Zymomonas mobilis ZM4 proteome in minimal versus rich glucose medium at early stationary phase

Zymomonas mobilis ZM4 was grown anaerobically on either a defined minimal glucose medium, with ammonium as the only nitrogen source, or a rich medium containing yeast extract. Cells were harvested one hour after glucose was exhausted. The comparison shows how the absence of the complex nutrients in yeast extract reshapes the proteome.

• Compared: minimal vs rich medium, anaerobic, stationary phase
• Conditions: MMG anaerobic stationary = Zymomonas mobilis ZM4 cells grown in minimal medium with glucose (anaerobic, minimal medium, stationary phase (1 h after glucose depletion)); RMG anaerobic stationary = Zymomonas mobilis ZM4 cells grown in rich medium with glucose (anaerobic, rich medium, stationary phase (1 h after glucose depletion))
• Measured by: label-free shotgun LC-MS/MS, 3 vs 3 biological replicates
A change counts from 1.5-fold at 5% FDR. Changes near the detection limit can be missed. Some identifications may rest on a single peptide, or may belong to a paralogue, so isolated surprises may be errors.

Of 1404 proteins tested, 162 were higher and 80 lower in “MMG anaerobic stationary” than in “RMG anaerobic stationary”.

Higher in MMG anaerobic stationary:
Aminotransferase class I and II (ZMO0560): 230x, 3/3 agree; Aminotransferase class I and II (ZMO0002): 19x, 3/3 agree; TonB-dependent siderophore receptor (ZMO0188): 18x, 3/3 agree; Extracellular solute-binding protein family 3 (ZMO1261): 15x, 3/3 agree; TonB-dependent receptor plug (ZMO0001): 15x, 3/3 agree; TonB-dependent receptor (ZMO1522): 11x, 3/3 agree; Transporter (ZMO0361): 9.6x, 3/3 agree; Peptidase S10 serine carboxypeptidase (ZMO0992): 8.3x, 3/3 agree; Peptidase M61 domain protein (ZMO1593): 8.1x, 3/3 agree; Mandelate racemase/muconate lactonizing protein (ZMO1264): 8x, 3/3 agree; DUF885 domain-containing protein (ZMO0912): 7.1x, 3/3 agree; TonB-dependent receptor plug (ZMO1475): 6.9x, 3/3 agree; TonB-dependent receptor (ZMO0128): 5.5x, 3/3 agree; Putative auto-transporter adhesin head GIN domain-containing protein (ZMO0223): 5.4x, 3/3 agree; Peptidase S10 serine carboxypeptidase (ZMO1291): 4.6x, 3/3 agree; Nitrogen regulatory protein P-II (ZMO0492): 4.5x, 3/3 agree; Glutamate synthase [NADPH] large chain (ZMO1117): 4.5x, 3/3 agree; FAD:protein FMN transferase (ZMO1842): 4.3x, 3/3 agree; Peptidase M28 (ZMO0145): 4.3x, 3/3 agree; Sodium:dicarboxylate symporter (ZMO0578): 4.2x, 3/3 agree; Acid phosphatase (phoC): 4.1x, 3/3 agree; Arginine/ornithine succinyltransferase subunit (ZMO0657): 4.1x, 3/3 agree; Glutamate synthase, small subunit (ZMO1116): 4x, 3/3 agree; Phosphomethylpyrimidine synthase (thiC): 4x, 3/3 agree; Biopolymer transport protein ExbD/TolR (ZMO2025): 3.6x, 3/3 agree; PurR-regulated permease PerM (ZMO1711): 3.5x, 3/3 agree; Ferrous iron transport protein B (ZMO1541): 3.5x, 3/3 agree.
D-3-phosphoglycerate dehydrogenase (ZMO1685): 3.3x, 3/3 agree; phosphoserine transaminase (ZMO1684): 3.2x, 3/3 agree; Thiol-disulfide isomerase (ZMO1919): 3x, 3/3 agree; Acetolactate synthase small subunit (ZMO1140): 3x, 3/3 agree; Prolyl oligopeptidase (ZMO0794): 3x, 3/3 agree; FAD linked oxidase domain protein (ZMO1008): 2.9x, 3/3 agree; Cytochrome c biogenesis protein transmembrane region (ZMO1389): 2.9x, 3/3 agree; Uncharacterized protein (ZMO1521): 2.9x, 3/3 agree; Thiamine pyrimidine synthase (ZMO1462): 2.8x, 3/3 agree; Biopolymer transport protein ExbD/TolR (ZMO1715): 2.8x, 3/3 agree; Aconitate hydratase A (ZMO0543): 2.8x, 3/3 agree; Salt-induced outer membrane protein (ZMO1563): 2.8x, 3/3 agree; Cold-shock DNA-binding domain protein (ZMO0925): 2.7x, 3/3 agree; TonB family protein (ZMO1717): 2.7x, 3/3 agree; S1/P1 nuclease (ZMO0127): 2.7x, 3/3 agree; Acriflavin resistance protein (ZMO1528): 2.7x, 3/3 agree; Acriflavin resistance protein (ZMO1527): 2.6x, 3/3 agree; Cytochrome c-type biogenesis protein CcmE (ccmE): 2.6x, 3/3 agree; NHL repeat-containing protein (ZMO0072): 2.6x, 3/3 agree; ZMOp39x018: 2.5x, 3/3 agree; Succinylglutamic semialdehyde dehydrogenase (ZMO1272): 2.5x, 3/3 agree; Glutathione hydrolase proenzyme (ZMO1388): 2.5x, 3/3 agree; RND efflux system, outer membrane lipoprotein, NodT family (ZMO1525): 2.4x, 3/3 agree; FeoA family protein (ZMO1540): 2.4x, 3/3 agree; ZMO1000: 2.4x, 3/3 agree; ZMOp36x027: 2.3x, 3/3 agree; 3-mercaptopyruvate sulfurtransferase (ZMO1460): 2.3x, 3/3 agree.
Aldose 1-epimerase (ZMO0889): 2.3x, 3/3 agree; Glutamine synthetase (ZMO0493): 2.3x, 3/3 agree; ZMOp32x025: 2.2x, 3/3 agree; Carbohydrate-selective porin OprB (ZMO1859): 2.2x, 3/3 agree; CBS domain containing protein (ZMO0073): 2.2x, 3/3 agree; ZMOp33x021: 2.2x, 3/3 agree; Efflux transporter, RND family, MFP subunit (ZMO1529): 2.2x, 3/3 agree; DUF4062 domain-containing protein (ZMO1966): 2.2x, 3/3 agree; Peptidase M16 domain protein (ZMO1422): 2.1x, 3/3 agree; Aldo/keto reductase (ZMO1344): 2.1x, 3/3 agree; ZMOp39x031: 2.1x, 3/3 agree; Uncharacterized protein (ZMO0695): 2.1x, 3/3 agree; Metallophosphoesterase (ZMO0131): 2.1x, 3/3 agree; Peptidase S15 (ZMO1167): 2x, 3/3 agree; Oligopeptidase B (ZMO0490): 2x, 3/3 agree; Flagellar protein FliL (ZMO0642): 2x, 3/3 agree; Flagellar M-ring protein FliF (ZMO0634): 2x, 3/3 agree; Basal-body rod modification protein FlgD (ZMO0612): 2x, 3/3 agree; chorismate mutase (ZMO0563): 2x, 3/3 agree; FAD dependent oxidoreductase (ZMO1441): 2x, 3/3 agree; Peptidase M16 domain protein (ZMO1423): 1.9x, 3/3 agree; aminodeoxychorismate synthase (ZMO0113): 1.9x, 3/3 agree; Formamidopyrimidine-DNA glycosylase (mutM): 1.9x, 3/3 agree; L-serine dehydratase (ZMO0189): 1.9x, 3/3 agree; Isocitrate dehydrogenase [NADP] (ZMO0544): 1.9x, 3/3 agree; ZMOp36x025: 1.9x, 3/3 agree; Uncharacterized protein (ZMO1728): 1.9x, 3/3 agree.
Flagellar P-ring protein (flgI): 1.9x, 3/3 agree; OmpA/MotB domain protein (ZMO0602): 1.9x, 3/3 agree; Squalene--hopene cyclase (shc): 1.8x, 3/3 agree; Bifunctional protein FolD (folD): 1.8x, 3/3 agree; Flagellar hook-associated protein 2 (ZMO0651): 1.8x, 3/3 agree; ZMO2043: 1.8x, 3/3 agree; Diguanylate cyclase/phosphodiesterase (ZMO1055): 1.8x, 3/3 agree; Flagellum-specific ATP synthase (ZMO0637): 1.8x, 3/3 agree; Formate--tetrahydrofolate ligase (fhs): 1.8x, 3/3 agree; Flagellar assembly protein FliH (ZMO0636): 1.8x, 3/3 agree; Beta-lactamase (ZMO1650): 1.7x, 3/3 agree; Peptidase M24 (ZMO0491): 1.7x, 3/3 agree; Flagellar L-ring protein (flgH): 1.7x, 3/3 agree; BMFP domain-containing protein YqiC (ZMO1305): 1.7x, 3/3 agree; Electron transfer flavoprotein-ubiquinone oxidoreductase (ZMO1184): 1.7x, 3/3 agree; ATP-dependent Clp protease, ATP-binding subunit clpA (ZMO0405): 1.7x, 3/3 agree; S-(hydroxymethyl)glutathione dehydrogenase (ZMO1722): 1.7x, 3/3 agree; Flagellar motor switch protein FliM (ZMO0643): 1.7x, 3/3 agree; Ribonuclease H (rnhA): 1.7x, 3/3 agree; Acetolactate synthase (ZMO1139): 1.7x, 3/3 agree; Flagellar basal-body rod protein FlgG (ZMO0609): 1.7x, 3/3 agree; Aromatic-amino-acid transaminase (ZMO0937): 1.7x, 3/3 agree; beta-lactamase (ZMO1967): 1.7x, 3/3 agree; DUF2155 domain-containing protein (ZMO2007): 1.7x, 3/3 agree; ZMOp32x028: 1.7x, 3/3 agree; Biopolymer transport protein ExbB (ZMO1716): 1.7x, 3/3 agree; ZMOp33x018: 1.7x, 3/3 agree.
DSBA oxidoreductase (ZMO0191): 1.6x, 3/3 agree; Purine nucleoside phosphorylase (ZMO1723): 1.6x, 3/3 agree; Cell division protein FtsQ (ftsQ): 1.6x, 3/3 agree; ZMO1913: 1.6x, 3/3 agree; Two component transcriptional regulator, winged helix family (ZMO1387): 1.6x, 3/3 agree; Flagellar motor switch protein FliG (ZMO0635): 1.6x, 3/3 agree; Anhydro-N-acetylmuramic acid kinase (anmK): 1.6x, 3/3 agree; ZMO0004: 1.6x, 3/3 agree; D-isomer specific 2-hydroxyacid dehydrogenase NAD-binding protein (ZMO0157): 1.5x, 3/3 agree; Glucose-methanol-choline oxidoreductase (ZMO0787): 1.5x, 3/3 agree; Uncharacterized oxidoreductase YghA (ZMO0309): 1.5x, 3/3 agree; Sigma54 specific transcriptional regulator, Fis family (ZMO0850): 1.5x, 3/3 agree; ZMO1309: 1.5x, 3/3 agree; ZMO1915: 1.5x, 3/3 agree; Glutamine amidotransferase of anthranilate synthase (ZMO0114): 1.5x, 3/3 agree; SufBD protein (ZMO0426): 1.5x, 3/3 agree; Probable branched-chain-amino-acid aminotransferase (ZMO0115): 1.5x, 3/3 agree.

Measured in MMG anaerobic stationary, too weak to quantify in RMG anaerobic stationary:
TonB-dependent receptor (ZMO1040): 3/3 replicates; TonB-dependent receptor plug (ZMO1298): 3/3 replicates; Nitrogenase iron protein (nifH): 3/3 replicates; Nif-specific regulatory protein (ZMO1816): 3/3 replicates; TonB-dependent receptor (ZMO1260): 3/3 replicates; TonB-dependent siderophore receptor (ZMO1815): 3/3 replicates; TonB-dependent siderophore receptor (ZMO1631): 3/3 replicates; TonB-dependent siderophore receptor (ZMO1822): 3/3 replicates; TonB-dependent receptor plug (ZMO1986): 3/3 replicates; TonB-dependent receptor (ZMO1463): 3/3 replicates; Periplasmic binding protein (ZMO1848): 3/3 replicates.
TonB-dependent receptor (ZMO0902): 3/3 replicates; Nitrogenase molybdenum-iron protein beta chain (ZMO1825): 3/3 replicates; Nitrogenase protein alpha chain (ZMO1824): 3/3 replicates; Flavodoxin (ZMO1851): 3/3 replicates; Amino acid permease-associated region (ZMO1497): 3/3 replicates; Carbohydrate-selective porin OprB (ZMO0064): 3/3 replicates; Aminotransferase class I and II (ZMO0562): 3/3 replicates; Aliphatic sulfonates import ATP-binding protein SsuB (ssuB): 3/3 replicates; Nitrogen fixation protein NifX (ZMO1828): 3/3 replicates; Nitrogenase iron-molybdenum cofactor biosynthesis protein NifE (ZMO1826): 3/3 replicates; Nitrogen fixation protein FixT (ZMO1820): 3/3 replicates.
PepSY-associated TM helix domain protein (ZMO0301): 3/3 replicates; ZMOp39x007: 3/3 replicates; OmpL-like beta-barrel porin-2 (ZMO1377): 3/3 replicates; Outer membrane autotransporter barrel domain protein (ZMO0213): 3/3 replicates; Cupin domain-containing protein (ZMO0674): 3/3 replicates; Peptidase S74 domain-containing protein (ZMO0399): 3/3 replicates; Transporter (ZMO0744): 3/3 replicates; ZMOp33x002: 3/3 replicates; Helicase c2 (ZMO0892): 3/3 replicates; NAD-dependent epimerase/dehydratase (ZMO0101): 3/3 replicates; Alginate export domain-containing protein (ZMO1849): 3/3 replicates.
Auxin Efflux Carrier (ZMO0688): 3/3 replicates; histidine kinase (ZMO1176): 3/3 replicates; Sel1 domain protein repeat-containing protein (ZMO0044): 3/3 replicates; Thiamine monophosphate synthase (ZMO1425): 3/3 replicates.

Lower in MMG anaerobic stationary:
Nitrilase/cyanide hydratase and apolipoprotein N-acyltransferase (ZMO1207): 11x, 3/3 agree; DEAD/DEAH box helicase domain protein (ZMO1417): 5.5x, 3/3 agree; Uncharacterized protein (ZMO0265): 4.3x, 3/3 agree; Aspartate racemase (ZMO0371): 3.2x, 3/3 agree; Heat shock protein Hsp20 (ZMO0989): 2.9x, 3/3 agree; Superoxide dismutase (ZMO1060): 2.9x, 3/3 agree; Sel1 domain protein repeat-containing protein (ZMO1969): 2.8x, 3/3 agree; tRNA(Ile)-lysidine synthase (tilS): 2.7x, 2/2 agree; 26 kDa periplasmic immunogenic protein (ZMO0286): 2.7x, 3/3 agree; Transcriptional regulator, AsnC family (ZMO1107): 2.6x, 3/3 agree; Proteinase inhibitor I42 chagasin domain-containing protein (ZMO1750): 2.5x, 3/3 agree; Aminotransferase (ZMO1682): 2.4x, 3/3 agree; Bacterioferritin (ZMO1410): 2.4x, 3/3 agree; Uncharacterized transporter ZMO1681 (ZMO1681): 2.3x, 2/2 agree; Cys-tRNA(Pro)/Cys-tRNA(Cys) deacylase (ZMO0125): 2.2x, 3/3 agree; Nucleotidyl transferase (ZMO1100): 2.2x, 3/3 agree; Uncharacterized protein (ZMO1396): 2.1x, 3/3 agree; Sel1 domain protein repeat-containing protein (ZMO0137): 2.1x, 3/3 agree; ZMO1508: 2x, 3/3 agree; Histidinol-phosphate aminotransferase (hisC): 2x, 3/3 agree; Translation initiation factor IF-1 (infA): 2x, 3/3 agree; Polyprenyl synthetase (ZMO0855): 2x, 3/3 agree; Levansucrase (sacB): 2x, 3/3 agree; ZMO0804: 2x, 3/3 agree; Cysteine desulfurase (ZMO0859): 1.9x, 3/3 agree; Aldose 1-epimerase (ZMO0945): 1.9x, 3/3 agree; YlxR domain-containing protein (ZMO0555): 1.9x, 3/3 agree.
Adenylosuccinate lyase (ZMO0662): 1.9x, 3/3 agree; Short-chain dehydrogenase/reductase SDR (ZMO0318): 1.9x, 3/3 agree; Cysteine-rich domain-containing protein (ZMO0022): 1.9x, 3/3 agree; N-acetyltransferase domain-containing protein (ZMO1400): 1.9x, 3/3 agree; Uncharacterized protein (ZMO2014): 1.9x, 3/3 agree; Aldehyde Dehydrogenase (ZMO1754): 1.9x, 3/3 agree; Uncharacterized protein ZMO1242 (ZMO1242): 1.9x, 3/3 agree; 17 kDa surface antigen (ZMO0435): 1.9x, 3/3 agree; ZMO0903: 1.9x, 3/3 agree; Elongation factor Ts (tsf): 1.9x, 3/3 agree; Fumarate hydratase class I (ZMO1307): 1.8x, 3/3 agree; Transcriptional regulator, CarD family (ZMO0221): 1.8x, 3/3 agree; DUF2093 domain-containing protein (ZMO1520): 1.8x, 3/3 agree; YfdX protein (ZMO0694): 1.8x, 3/3 agree; DNA-directed RNA polymerase subunit omega (rpoZ): 1.8x, 3/3 agree; GatB/YqeY domain-containing protein (ZMO1619): 1.8x, 3/3 agree; Heat-inducible transcription repressor HrcA (hrcA): 1.8x, 3/3 agree; 3'-5' exonuclease (ZMO0278): 1.8x, 3/3 agree; ZMOp39x008: 1.7x, 3/3 agree; ZMO0347: 1.7x, 3/3 agree; ZMO0987: 1.7x, 3/3 agree; ZMO2003: 1.7x, 3/3 agree; ZMO1519: 1.7x, 3/3 agree; DUF4167 domain-containing protein (ZMO1511): 1.7x, 3/3 agree; ZMO1507: 1.7x, 3/3 agree; Large ribosomal subunit protein uL5 (rplE): 1.7x, 3/3 agree; ATP synthase gamma chain (atpG): 1.6x, 3/3 agree.
Transcriptional regulator, LysR family (ZMO1733): 1.6x, 3/3 agree; GCN5-related N-acetyltransferase (ZMO1057): 1.6x, 3/3 agree; Elongation factor Tu (tuf): 1.6x, 3/3 agree; Aldo/keto reductase (ZMO1984): 1.6x, 3/3 agree; 4-hydroxy-tetrahydrodipicolinate synthase (dapA): 1.6x, 3/3 agree; Aldo/keto reductase (ZMO1673): 1.6x, 3/3 agree; Peptide chain release factor 1 (prfA): 1.6x, 3/3 agree; ATPase (ZMO0559): 1.6x, 3/3 agree; Glutathione S-transferase domain protein (ZMO0935): 1.6x, 3/3 agree; 1-deoxy-D-xylulose-5-phosphate synthase 2 (dxs2): 1.6x, 3/3 agree; Aminotransferase (ZMO0342): 1.6x, 3/3 agree; Methionine synthase (ZMO1746): 1.6x, 3/3 agree; Transcriptional regulator, TetR family (ZMO0963): 1.6x, 3/3 agree; Glycosyl transferase group 1 (ZMO1287): 1.6x, 3/3 agree; ZMO0027: 1.6x, 3/3 agree; Outer membrane protein beta-barrel domain-containing protein (ZMO1490): 1.6x, 3/3 agree; ZMO1348: 1.6x, 3/3 agree; Small ribosomal subunit protein bS6 (rpsF): 1.6x, 3/3 agree; Large ribosomal subunit protein uL2 (rplB): 1.6x, 3/3 agree; Hopanoid biosynthesis associated membrane protein HpnM (ZMO0876): 1.5x, 3/3 agree; Sugar isomerase (SIS) (ZMO1294): 1.5x, 3/3 agree; Peptidase S16 lon domain protein (ZMO1704): 1.5x, 3/3 agree; FAD-dependent pyridine nucleotide-disulfide oxidoreductase (ZMO1113): 1.5x, 3/3 agree; Aspartyl protease (ZMO0264): 1.5x, 3/3 agree; Ribosomal protein uS12 methylthiotransferase RimO (rimO): 1.5x, 3/3 agree.

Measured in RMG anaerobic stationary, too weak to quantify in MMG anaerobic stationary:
1-deoxy-D-xylulose-5-phosphate synthase 1 (dxs1): 3/3 replicates.

Minimal medium raises many TonB-dependent receptors and other uptake systems, glutamate synthase, P-II and the serine-pathway enzymes D-3-phosphoglycerate dehydrogenase and phosphoserine transaminase. The nitrogenase iron protein and the molybdenum-iron protein beta chain were detected only in minimal medium, pointing to expression of the nitrogen-fixation machinery. Among proteins measured in both media, a class I/II aminotransferase shows the largest increase, about 227-fold.